**Proteome of human HaCaT keratinocytes [1-465 of 8381]**

Whole-cell lysate of HaCaT, a spontaneously immortalised human skin keratinocyte line, digested with trypsin and LysC, fractionated by high-pH reversed-phase chromatography and analysed by label-free LC-MS/MS. It formed part of a deep proteome resource covering several common human cell lines.

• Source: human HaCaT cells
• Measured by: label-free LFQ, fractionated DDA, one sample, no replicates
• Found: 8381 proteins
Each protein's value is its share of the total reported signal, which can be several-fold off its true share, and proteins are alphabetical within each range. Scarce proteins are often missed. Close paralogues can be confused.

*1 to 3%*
gene name	name
ACTB	Actin, cytoplasmic 1
AHNAK	Neuroblast differentiation-associated protein AHNAK
KRT14	Keratin, type I cytoskeletal 14
KRT5	Keratin, type II cytoskeletal 5

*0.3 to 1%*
gene	description
ACTN4	Alpha-actinin-4
ALDOA	Fructose-bisphosphate aldolase A
ANXA1	Annexin A1
ANXA2/ANXA2P2	Annexin A2
B4DE59	cDNA FLJ60424, highly similar to Junction plakoglobin
B4DR52	Histone H2B
DSP	Desmoplakin
EEF1A1/EEF1A1P5	Elongation factor 1-alpha 1
EEF2	Elongation factor 2
ENO1	Alpha-enolase
FASN	Fatty acid synthase
FLNA	Filamin-A
FLNB	Filamin-B
GAPDH	Glyceraldehyde-3-phosphate dehydrogenase
H4C1	Histone H4
HNRNPA2B1	Heterogeneous nuclear ribonucleoproteins A2/B1
HSP90AA1	Heat shock protein HSP 90-alpha
HSP90AB1	Heat shock protein HSP 90-beta
HSPA1A/HSPA1B	Heat shock 70 kDa protein 1A
HSPA5	Endoplasmic reticulum chaperone BiP
HSPA8	Heat shock cognate 71 kDa protein
HSPD1	60 kDa heat shock protein, mitochondrial
KRT13	Keratin 13
KRT17	Keratin, type I cytoskeletal 17
KRT18	Keratin, type I cytoskeletal 18
KRT6A	Keratin, type II cytoskeletal 6A
KRT7	Keratin, type II cytoskeletal 7
KRT8	Keratin, type II cytoskeletal 8
LMNA	Prelamin-A/C
MYH9	Myosin-9
PKM	Pyruvate kinase PKM
PLEC	Plectin
SERPINB5	Serpin B5
TUBA1B	Tubulin alpha-1B chain
TUBB4B	Tubulin beta-4B chain

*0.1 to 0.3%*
gene	description
ACTN1	Alpha-actinin-1
AHCY	Adenosylhomocysteinase
AHNAK2	Protein AHNAK2
ALDH1A3	Retinaldehyde dehydrogenase 3
ATP1A1	Sodium/potassium-transporting ATPase subunit alpha-1
ATP5F1A	ATP synthase F(1) complex subunit alpha, mitochondrial
ATP5F1B	ATP synthase F(1) complex subunit beta, mitochondrial
B2RDE8	cDNA, FLJ96580, highly similar to Homo sapiens hepatoma-derived growth factor (high-mobility group protein 1-like) (HDGF), mRNA
B4DVJ0	Glucose-6-phosphate isomerase
CA2	Carbonic anhydrase 2
CALM3/CALM2/CALM1	Calmodulin-3
CALR	Calreticulin
CANX	Calnexin
CCT2	T-complex protein 1 subunit beta
CCT3	T-complex protein 1 subunit gamma
CCT5	T-complex protein 1 subunit epsilon
CCT7	T-complex protein 1 subunit eta
CCT8	T-complex protein 1 subunit theta
CFL1	Cofilin-1
CLTC	Clathrin heavy chain 1
CSE1L	Exportin-2
DDX17	Probable ATP-dependent RNA helicase DDX17
DHX9	ATP-dependent RNA helicase A
DKFZp686J1372	Epididymis luminal protein 189
DYNC1H1	Cytoplasmic dynein 1 heavy chain 1
EEF1D	Elongation factor 1-delta
EEF1G	Elongation factor 1-gamma
EIF3A	Eukaryotic translation initiation factor 3 subunit A
EIF3B	Eukaryotic translation initiation factor 3 subunit B
EIF4A1	Eukaryotic initiation factor 4A-I
EIF4G1	Eukaryotic translation initiation factor 4 gamma 1
EIF5A/EIF5AL1	Eukaryotic translation initiation factor 5A-1
EPRS1	Bifunctional glutamate/proline--tRNA ligase
EZR	Ezrin
FSCN1	Fascin
GANAB	Neutral alpha-glucosidase AB
GDI2	Rab GDP dissociation inhibitor beta
GLUD1	Glutamate dehydrogenase 1, mitochondrial
GOT2	Aspartate aminotransferase, mitochondrial
GSTP1	Glutathione S-transferase P
H1-2	Histone H1.2
H2AC18/H2AC20	Histone H2A type 2-A
H3C15	Histone H3.2
HNRNPA1/HNRNPA1L2	Heterogeneous nuclear ribonucleoprotein A1
HNRNPC	Heterogeneous nuclear ribonucleoprotein C
HNRNPH1	Heterogeneous nuclear ribonucleoprotein H
HNRNPL	Heterogeneous nuclear ribonucleoprotein L
HNRNPM	Heterogeneous nuclear ribonucleoprotein M
HNRNPR	Heterogeneous nuclear ribonucleoprotein R
HNRNPU	Heterogeneous nuclear ribonucleoprotein U
HNRPK	Heterogeneous nuclear ribonucleoprotein K
HSP90B1	Endoplasmin
HSPA9	Stress-70 protein, mitochondrial
HSPB1	Heat shock protein beta-1
HSPH1	Heat shock protein 105 kDa
ILF3	Interleukin enhancer-binding factor 3
IQGAP1	Ras GTPase-activating-like protein IQGAP1
ITGB4	Integrin beta-4
IVL	Involucrin
KPNB1	Importin subunit beta-1
KRT1	Keratin, type II cytoskeletal 1
KRT15	Keratin, type I cytoskeletal 15
KRT19	Keratin, type I cytoskeletal 19
KRT4	Keratin, type II cytoskeletal 4
LDHA	L-lactate dehydrogenase A chain
LDHB	L-lactate dehydrogenase B chain
LRPPRC	Leucine-rich PPR motif-containing protein, mitochondrial
MDH2	Malate dehydrogenase, mitochondrial
MSN	Moesin
MTHFD1	C-1-tetrahydrofolate synthase, cytoplasmic
MYOF	Myoferlin
NCL	Nucleolin
NME2	Nucleoside diphosphate kinase B
NPM1	Nucleophosmin
P4HB	Protein disulfide-isomerase
PA2G4	Proliferation-associated protein 2G4
PABPC1/PABPC3	Polyadenylate-binding protein 1
PARP1	Poly [ADP-ribose] polymerase 1
PCBP1	Poly(rC)-binding protein 1
PDIA3	Protein disulfide-isomerase A3
PDLIM1	PDZ and LIM domain protein 1
PFN1	Profilin-1
PGAM1	Phosphoglycerate mutase 1
PGK1	Phosphoglycerate kinase 1
PLS3	Plastin-3
PPA1	Inorganic pyrophosphatase
PPIA	Peptidyl-prolyl cis-trans isomerase A
PPL	Periplakin
PRDX1	Peroxiredoxin-1
PRDX6	Peroxiredoxin-6
PRKDC	DNA-dependent protein kinase catalytic subunit
PYGB	Glycogen phosphorylase, brain form
RACK1	Small ribosomal subunit protein RACK1
RAN	GTP-binding nuclear protein Ran
RPL10A	Large ribosomal subunit protein uL1
RPL23A	Large ribosomal subunit protein uL23
RPL3	Large ribosomal subunit protein uL3
RPL4	Large ribosomal subunit protein uL4
RPL5	Large ribosomal subunit protein uL18
RPL6	Large ribosomal subunit protein eL6
RPN1	Dolichyl-diphosphooligosaccharide--protein glycosyltransferase subunit 1
RPS2	Small ribosomal subunit protein uS5
RPS27A	Ubiquitin-ribosomal protein eS31 fusion protein
RPS3	Small ribosomal subunit protein uS3
RPS3A	Small ribosomal subunit protein eS1
RPS4X	Small ribosomal subunit protein eS4, X isoform
RPSA	Small ribosomal subunit protein uS2
S100A11	Protein S100-A11
S100A6	Protein S100-A6
SERBP1	SERPINE1 mRNA-binding protein 1
SET	Protein SET
SFN	14-3-3 protein sigma
SFPQ	Splicing factor, proline- and glutamine-rich
SLC25A5	ADP/ATP translocase 2
SLC3A2	Amino acid transporter heavy chain SLC3A2
SNRNP200	U5 small nuclear ribonucleoprotein 200 kDa helicase
SPTAN1	Spectrin alpha chain, non-erythrocytic 1
SPTBN1	Spectrin beta chain, non-erythrocytic 1
STIP1	Stress-induced-phosphoprotein 1
TAGLN2	Transgelin-2
TALDO1	Transaldolase
TCP1	T-complex protein 1 subunit alpha
TKT	Transketolase
TMSB4X	Thymosin beta-4
TPI1	Triosephosphate isomerase
TRIM29	Tripartite motif-containing protein 29
TUFM	Elongation factor Tu, mitochondrial
TXN	Thioredoxin
UBA1	Ubiquitin-like modifier-activating enzyme 1
VCL	Vinculin
VCP	Transitional endoplasmic reticulum ATPase
XRCC6	X-ray repair cross-complementing protein 6
YWHAE	14-3-3 protein epsilon
YWHAZ	14-3-3 protein zeta/delta

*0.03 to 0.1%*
symbol	protein name
A0A384N6B9	Epididymis secretory sperm binding protein
AARS1	Alanine--tRNA ligase, cytoplasmic
ACADVL	Very long-chain specific acyl-CoA dehydrogenase, mitochondrial
ACLY	ATP-citrate synthase
ACO2	Aconitate hydratase, mitochondrial
ACTC1/ACTA1	Actin, alpha cardiac muscle 1
ACTR3	Actin-related protein 3
ADIRF	Adipogenesis regulatory factor
ANP32A	Acidic leucine-rich nuclear phosphoprotein 32 family member A
ANXA11	Annexin
ANXA3	Annexin A3
ANXA4	Annexin A4
ANXA5	Annexin A5
ANXA7	Annexin A7
ANXA8L1	Annexin A8-like protein 1
APEX1	DNA repair nuclease/redox regulator APEX1
ARF1	ADP-ribosylation factor 1
ARHGDIA	Rho GDP-dissociation inhibitor 1
ASS1	Argininosuccinate synthase
ATIC	Bifunctional purine biosynthesis protein ATIC
ATP2A2	Sarcoplasmic/endoplasmic reticulum calcium ATPase 2
B4DKR1	MICOS complex subunit MIC60
B4E0X8	Far upstream element-binding protein 1
C1QBP	Complement component 1 Q subcomponent-binding protein, mitochondrial
CACYBP	Calcyclin-binding protein
CAD	Multifunctional protein CAD
CAND1	Cullin-associated NEDD8-dissociated protein 1
CAP1	Adenylyl cyclase-associated protein 1
CAPN1	Calpain-1 catalytic subunit
CAPZB	F-actin-capping protein subunit beta
CAST	Calpastatin
CAV1	Caveolin-1
CAVIN1	Caveolae-associated protein 1
CBR1	Carbonyl reductase [NADPH] 1
CCT4	T-complex protein 1 subunit delta
CCT6A	T-complex protein 1 subunit zeta
CHD4	Chromodomain-helicase-DNA-binding protein 4
CKAP4	Cytoskeleton-associated protein 4
CKMT1A	Creatine kinase U-type, mitochondrial
CLIC1	Chloride intracellular channel protein 1
CNDP2	Cytosolic non-specific dipeptidase
COPA	Coatomer subunit alpha
COPB1	Coatomer subunit beta
COX4I1	Cytochrome c oxidase subunit 4 isoform 1, mitochondrial
CPNE3	Copine-3
CRIP1	Cysteine-rich protein 1
CS	Citrate synthase, mitochondrial
CSTB	Cystatin-B
CTNNA1	Catenin alpha-1
CTNND1	Catenin delta-1
CTSD	Cathepsin D
CTTN	Src substrate cortactin
DARS1	Aspartate--tRNA ligase, cytoplasmic
DDB1	DNA damage-binding protein 1
DDX1	ATP-dependent RNA helicase DDX1
DDX21	Nucleolar RNA helicase 2
DDX39B	Spliceosome RNA helicase DDX39B
DDX3X	ATP-dependent RNA helicase DDX3X
DDX5	Probable ATP-dependent RNA helicase DDX5
DHX15	ATP-dependent RNA helicase DHX15
DIAPH1	Protein diaphanous homolog 1
DSTN	Destrin
DUT	Deoxyuridine 5'-triphosphate nucleotidohydrolase, mitochondrial
EEF1B2	Elongation factor 1-beta
EFTUD2	116 kDa U5 small nuclear ribonucleoprotein component
EGFR	Epidermal growth factor receptor
EHD1	EH domain-containing protein 1
EHD2	EH domain-containing protein 2
EIF2S1	Eukaryotic translation initiation factor 2 subunit 1
EIF2S2	Eukaryotic translation initiation factor 2 subunit 2
EIF2S3/EIF2S3B	Eukaryotic translation initiation factor 2 subunit 3
EIF3C/EIF3CL	Eukaryotic translation initiation factor 3 subunit C
EIF3I	Eukaryotic translation initiation factor 3 subunit I
EIF3J	Eukaryotic translation initiation factor 3 subunit J
EIF3L	Eukaryotic translation initiation factor 3 subunit L
EIF4B	Eukaryotic translation initiation factor 4B
EIF4G2	Eukaryotic translation initiation factor 4 gamma 2
EIF5	Eukaryotic translation initiation factor 5
EIF5B	Eukaryotic translation initiation factor 5B
EPPK1	Epiplakin
ERH	Enhancer of rudimentary homolog
FAM83H	Protein FAM83H
FARSB	Phenylalanine--tRNA ligase beta subunit
FH	Fumarate hydratase, mitochondrial
FKBP4	Peptidyl-prolyl cis-trans isomerase FKBP4
G3BP1	Ras GTPase-activating protein-binding protein 1
G6PD	Glucose-6-phosphate 1-dehydrogenase
GARS1	Glycine--tRNA ligase
GART	Trifunctional purine biosynthetic protein adenosine-3
GCN1	Stalled ribosome sensor GCN1
GOT1	Aspartate aminotransferase, cytoplasmic
GSN	Gelsolin
H1-0	Histone H1.0
H1-5	Histone H1.5
HADHA	Trifunctional enzyme subunit alpha, mitochondrial
HDLBP	Vigilin
HK1	Hexokinase-1
HMGB1/HMGB1P1	High mobility group protein B1
HNRNPA3	Heterogeneous nuclear ribonucleoprotein A3
HNRNPD	Heterogeneous nuclear ribonucleoprotein D0
HNRNPF	Heterogeneous nuclear ribonucleoprotein F
HNRNPUL2	Heterogeneous nuclear ribonucleoprotein U-like protein 2
HSPA4	Heat shock 70 kDa protein 4
HSPE1-MOB4	10 kDa heat shock protein, mitochondrial
HUWE1	E3 ubiquitin-protein ligase HUWE1
HYOU1	Hypoxia up-regulated protein 1
IARS1	Isoleucine--tRNA ligase, cytoplasmic
IDH1	Isocitrate dehydrogenase [NADP] cytoplasmic
IMPDH2	Inosine-5'-monophosphate dehydrogenase 2
IPO5	Importin-5
ITGA6	Integrin alpha-6
JUP	Junction plakoglobin
KARS1	Lysine--tRNA ligase
KHSRP	Far upstream element-binding protein 2
KIF5B	Kinesin-1 heavy chain
KTN1	Kinectin
LAD1	Ladinin-1
LASP1	LIM and SH3 domain protein 1
LGALS3	Galectin-3
LIMA1	LIM domain and actin-binding protein 1
LMNB1	Lamin-B1
LMNB2	Lamin-B2
MACROH2A1	Core histone macro-H2A.1
MAP4	Microtubule-associated protein
MARCKS	Myristoylated alanine-rich C-kinase substrate
MAT2A	S-adenosylmethionine synthase isoform type-2
MATR3	Matrin-3
MCM2	DNA replication licensing factor MCM2
MCM3	DNA replication licensing factor MCM3
MCM4	DNA replication licensing factor MCM4
MCM5	DNA replication licensing factor MCM5
MCM6	DNA replication licensing factor MCM6
MDH1	Malate dehydrogenase, cytoplasmic
MKI67	Proliferation marker protein Ki-67
MYBBP1A	Myb-binding protein 1A
MYH14	Myosin-14
MYL12B/MYL12A	Myosin regulatory light chain 12B
MYL6	Myosin light polypeptide 6
MYO1B	Unconventional myosin-Ib
MYO1C	Unconventional myosin-Ic
NAMPT	Nicotinamide phosphoribosyltransferase
NAP1L1	Nucleosome assembly protein 1-like 1
NARS1	Asparagine--tRNA ligase, cytoplasmic
NASP	Nuclear autoantigenic sperm protein
NIBAN2	Protein Niban 2
NONO	Non-POU domain-containing octamer-binding protein
NOP56	Nucleolar protein 56
NPEPPS	Puromycin-sensitive aminopeptidase
NSFL1C	NSFL1 cofactor p47
NUDC	Nuclear migration protein nudC
NUMA1	
NUP93	Nuclear pore complex protein Nup93
OLA1	Obg-like ATPase 1
OTUB1	Ubiquitin thioesterase OTUB1
PARK7	Parkinson disease protein 7
PCNA	Proliferating cell nuclear antigen
PDCD6IP	Programmed cell death 6-interacting protein
PDIA4	Protein disulfide-isomerase A4
PDIA6	Protein disulfide-isomerase A6
PEBP1	Phosphatidylethanolamine-binding protein 1
PFKP	ATP-dependent 6-phosphofructokinase, platelet type
PGD	6-phosphogluconate dehydrogenase, decarboxylating
PHB1	Prohibitin 1
PHB2	Prohibitin-2
PHGDH	D-3-phosphoglycerate dehydrogenase
PKP3	Plakophilin-3
PPIB	Peptidyl-prolyl cis-trans isomerase B
PPP1CA	Serine/threonine-protein phosphatase PP1-alpha catalytic subunit
PPP2R1A	Serine/threonine-protein phosphatase 2A 65 kDa regulatory subunit A alpha isoform
PRDX2	Peroxiredoxin-2
PRDX5	Peroxiredoxin-5, mitochondrial
PRKCSH	Glucosidase 2 subunit beta
PRPF19	Pre-mRNA-processing factor 19
PRPF8	Pre-mRNA-processing-splicing factor 8
PSAT1	Phosphoserine aminotransferase
PSMA1	Proteasome subunit alpha type-1
PSMA6	Proteasome subunit alpha type-6
PSMA7	Proteasome subunit alpha type-7
PSMC2	26S proteasome regulatory subunit 7
PSMC4	26S proteasome regulatory subunit 6B
PSMD11	26S proteasome non-ATPase regulatory subunit 11
PSMD2	26S proteasome non-ATPase regulatory subunit 2
PSME1	Proteasome activator complex subunit 1
PTBP1	Polypyrimidine tract-binding protein 1
PTGES3	Prostaglandin E synthase 3
PYGL	Glycogen phosphorylase, liver form
Q9NXW1	Translationally-controlled tumor protein
RAB11B	Ras-related protein Rab-11B
RAB14	Ras-related protein Rab-14
RAB7A	Ras-related protein Rab-7a
RAD23B	UV excision repair protein RAD23 homolog B
RANBP1	Ran-specific GTPase-activating protein
RANBP2	E3 SUMO-protein ligase RanBP2
RANGAP1	Ran GTPase-activating protein 1
RARS1	Arginine--tRNA ligase, cytoplasmic
RBBP7	Histone-binding protein RBBP7
RBM14	RNA-binding protein 14
RBMX	RNA-binding motif protein, X chromosome
RCN1	Reticulocalbin-1
RNH1	Ribonuclease inhibitor
RPL10	Ribosomal protein L10
RPL11	Large ribosomal subunit protein uL5
RPL12	Large ribosomal subunit protein uL11
RPL13	Large ribosomal subunit protein eL13
RPL15	Large ribosomal subunit protein eL15
RPL17	Large ribosomal subunit protein uL22
RPL18	Large ribosomal subunit protein eL18
RPL18A	Large ribosomal subunit protein eL20
RPL19	Large ribosomal subunit protein eL19
RPL23	Large ribosomal subunit protein uL14
RPL26	Large ribosomal subunit protein uL24
RPL27	Large ribosomal subunit protein eL27
RPL27A	Large ribosomal subunit protein uL15
RPL28	Large ribosomal subunit protein eL28
RPL31	Large ribosomal subunit protein eL31
RPL35A	Large ribosomal subunit protein eL33
RPL7	Large ribosomal subunit protein uL30
RPL7A	Large ribosomal subunit protein eL8
RPL8	Large ribosomal subunit protein uL2
RPL9	Large ribosomal subunit protein uL6
RPLP0	Large ribosomal subunit protein uL10
RPLP2	Large ribosomal subunit protein P2
RPS11	Small ribosomal subunit protein uS17
RPS12	Small ribosomal subunit protein eS12
RPS14	Small ribosomal subunit protein uS11
RPS15A	Small ribosomal subunit protein uS8
RPS16	Small ribosomal subunit protein uS9
RPS17	Small ribosomal subunit protein eS17
RPS18	Small ribosomal subunit protein uS13
RPS19	Small ribosomal subunit protein eS19
RPS20	Small ribosomal subunit protein uS10
RPS25	Small ribosomal subunit protein eS25
RPS5	Small ribosomal subunit protein uS7
RPS6	Small ribosomal subunit protein eS6
RPS8	Small ribosomal subunit protein eS8
RPS9	Small ribosomal subunit protein uS4
RRBP1	Ribosome-binding protein 1
RTN4	Reticulon-4
RUVBL1	RuvB-like 1
RUVBL2	RuvB-like 2
S100A10	Protein S100-A10
S100A14	Protein S100-A14
S100A16	Protein S100-A16
S100A2	Protein S100-A2
SEPT9	SEPT9 protein
SERPINB2	Plasminogen activator inhibitor 2
SERPINH1	Serpin H1
SF3A1	Splicing factor 3A subunit 1
SF3B1	Splicing factor 3B subunit 1
SF3B2	Splicing factor 3B subunit 2
SF3B3	Splicing factor 3B subunit 3
SHMT2	Serine hydroxymethyltransferase, mitochondrial
SLC25A3	Solute carrier family 25 member 3
SND1	Staphylococcal nuclease domain-containing protein 1
SNRNP70	U1 small nuclear ribonucleoprotein 70 kDa
SNRPD2	Small nuclear ribonucleoprotein Sm D2
SRSF1	Serine/arginine-rich splicing factor 1
SRSF2	Serine/arginine-rich splicing factor 2
SSB	Lupus La protein
SSRP1	FACT complex subunit SSRP1
ST13/ST13P5	Hsc70-interacting protein
SUPT16H	FACT complex subunit SPT16
SYNCRIP	Heterogeneous nuclear ribonucleoprotein Q
TARS1	Threonine--tRNA ligase 1, cytoplasmic
TECR	Very-long-chain enoyl-CoA reductase
THRAP3	Thyroid hormone receptor-associated protein 3
TJP1	Tight junction protein 1
TLN1	Talin-1
TNKS1BP1	182 kDa tankyrase-1-binding protein
TOP1	DNA topoisomerase 1
TOP2A	DNA topoisomerase 2-alpha
TPR	Nucleoprotein TPR
TPT1	Translationally-controlled tumor protein
TRAP1	Heat shock protein 75 kDa, mitochondrial
TRIM28	Transcription intermediary factor 1-beta
TUBB	Tubulin beta chain
UBE2N/UBE2NL	Ubiquitin-conjugating enzyme E2 N
UPF1	Regulator of nonsense transcripts 1
UQCRC1	Cytochrome b-c1 complex subunit 1, mitochondrial
VARS1	Valine--tRNA ligase
VDAC1	Non-selective voltage-gated ion channel VDAC1
VDAC2	Non-selective voltage-gated ion channel VDAC2
VIM	Vimentin
VPS35	Vacuolar protein sorting-associated protein 35
WARS1	Tryptophan--tRNA ligase, cytoplasmic
WDR1	WD repeat-containing protein 1
XPO1	Exportin-1
XRCC5	X-ray repair cross-complementing protein 5
YARS1	Tyrosine--tRNA ligase, cytoplasmic
YBX1	Y-box-binding protein 1
YWHAB	14-3-3 protein beta/alpha
YWHAQ	14-3-3 protein theta

The basal-keratinocyte keratins KRT14 and KRT5 rank near the top alongside KRT6A and KRT17, together with AHNAK, desmoplakin, plakoglobin, stratifin (SFN) and serpin B5. These are hallmarks of proliferating, undifferentiated epidermal cells with abundant desmosomes.